# EEA1 – Early endosome antigen 1, Bos taurus

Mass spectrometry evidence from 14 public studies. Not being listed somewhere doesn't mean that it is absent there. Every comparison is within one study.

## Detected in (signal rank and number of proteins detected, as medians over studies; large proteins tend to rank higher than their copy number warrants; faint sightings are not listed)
kidney [#160 of 5200 (1 study)]
arcuate nucleus [#160 of 4300 (1 study)]
testis [#240 of 4400 (1 study)]
4-6 cell embryo [#160 of 1600 (1 study)]
8-12 cell embryo [#190 of 1600 (1 study)]
embryo [#420 of 1700 (1 study)]
MDBK cells [#690 of 3100 (1 study)]
MDBK cells (Bos taurus with Caprine alphaherpesvirus 1) [#700 of 3100 (1 study)]
anterior pituitary [#830 of 3800 (1 study)]
blastocyst [#640 of 2200 (2 studies, 130 to 1100)]
submandibular gland [#1000 of 3100 (1 study)]
myoblasts [#1300 of 4800 (1 study)]
granulosa cells [#1400 of 4100 (1 study)]
rumen epithelium [#1300 of 3000 (1 study)]

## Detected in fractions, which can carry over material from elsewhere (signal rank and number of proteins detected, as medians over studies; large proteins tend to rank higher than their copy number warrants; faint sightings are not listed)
uterine fluid, extracellular vesicles [#58 of 1200 (1 study)]

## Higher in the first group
estrous cycle day 8-12 vs day 5-7 — corpus luteum of German Fleckvieh dairy cows — 4.6-fold (n=8)
conventional differentiation medium vs undifferentiated myoblasts in myoblast medium — primary bovine myoblast lines derived from skeletal muscle and expanded in culture — 1.7-fold (n=2)